Mus musculus Nr2e1 (Nuclear receptor subfamily 2 group E member 1)

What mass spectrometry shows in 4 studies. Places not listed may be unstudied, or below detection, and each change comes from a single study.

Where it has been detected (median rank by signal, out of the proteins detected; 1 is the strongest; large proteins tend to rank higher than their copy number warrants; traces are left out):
embryo head	no. 4600 of 7400 (1 study)
astrocytes	no. 4500 of 6800 (2 studies, 4000 to 4900)

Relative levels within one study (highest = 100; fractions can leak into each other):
fractions of neural stem cells: nucleus 100, whole 37, cytosol 4

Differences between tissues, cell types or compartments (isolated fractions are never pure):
nucleus vs whole cell input, in mouse neural stem cells: 2.7× higher (n=4)
nucleus vs cytosol, in mouse neural stem cells: 24× higher (n=4)